== Integral membrane protein GPR137 (GPR137) in Homo sapiens ==

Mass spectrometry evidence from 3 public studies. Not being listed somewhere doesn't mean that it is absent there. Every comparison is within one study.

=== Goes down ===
- DMAG-17 (3 days) vs untreated, in proliferative early-passage human IMR90 lung fibroblasts: 1.7x (n=3)

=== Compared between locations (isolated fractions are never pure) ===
- late vs early endosomes, infected without amphotericin B, in Homo sapiens A549 cells: 7.1x higher (n=3)

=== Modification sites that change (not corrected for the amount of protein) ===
- Y370 phosphorylation (Q96N19): 10% serum (10 min) vs untreated, in human cardiac myocytes (HCM) in culture: 11x lower (n=4)